== Metabolites identified in pooled tissues of the daylily Hemerocallis fulva ==

Several tissues of the orange daylily, Hemerocallis fulva, were combined into one pooled sample and profiled by liquid chromatography with tandem mass spectrometry. Compounds were named by matching their fragment spectra to reference libraries, so the list covers only those that matched well and is not a full inventory of the plant's metabolites.

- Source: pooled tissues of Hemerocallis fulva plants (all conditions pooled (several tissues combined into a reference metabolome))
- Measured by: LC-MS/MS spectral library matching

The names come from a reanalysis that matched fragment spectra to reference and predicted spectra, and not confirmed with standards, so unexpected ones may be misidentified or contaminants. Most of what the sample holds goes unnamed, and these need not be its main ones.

- 5'-Methylthioadenosine
- 5-O-Caffeoyl-4-O-sinapoylquinic acid
- Asparaginyl-phenylalanine
- Chlorogenic acid
- Choline
- Guanine
- Kynurenine
- Methionine
- N6-Threonylcarbamoyladenosine
- Pantothenic acid
- Phosphocholine
- Riboflavin
- Sinapaldehyde
- Sinapic acid
- Syringaldehyde

Phenylpropanoids are well represented, including chlorogenic acid, sinapic acid and sinapaldehyde, which belong to the pathways that make hydroxycinnamate esters and lignin in vascular plants, along with the related lignin-derived aldehyde syringaldehyde. The rest are mostly common primary metabolites and cofactors, such as methionine, 5'-methylthioadenosine, choline, phosphocholine, pantothenic acid and riboflavin.